**RRP9 – Ribosomal RNA processing 9, U3 small nucleolar RNA binding protein in Gallus gallus**

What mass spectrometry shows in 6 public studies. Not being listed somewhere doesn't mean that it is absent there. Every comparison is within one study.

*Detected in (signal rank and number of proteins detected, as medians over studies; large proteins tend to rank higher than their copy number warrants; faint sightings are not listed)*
* midbrain; #1300 of 5800 (1 study)
* DT40 cells; #1100 of 4100 (1 study)
* chondrogenic micromass culture; #2100 of 5900 (1 study)
* bursa of Fabricius (Gallus gallus with Reticuloendotheliosis virus); #2900 of 5600 (1 study)
* liver; #3200 of 5300 (1 study)

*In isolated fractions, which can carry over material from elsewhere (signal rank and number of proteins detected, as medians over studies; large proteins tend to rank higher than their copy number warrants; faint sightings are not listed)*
* DT40 cells, chromatin; #660 of 4200 (1 study)

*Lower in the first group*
* chondrogenic micromass cultures from chicken embryonic limb bud chondroprogenitor cells | day 15 vs day 1 of chondrogenic culture | 1.8x (n=3)

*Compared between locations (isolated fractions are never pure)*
* Gallus gallus embryo cells | migrasomes (collagen) vs cell body | 2.1x lower (n=3)
* Gallus gallus embryo cells | migrasomes (trypsin) vs cell body | 2x lower (n=2)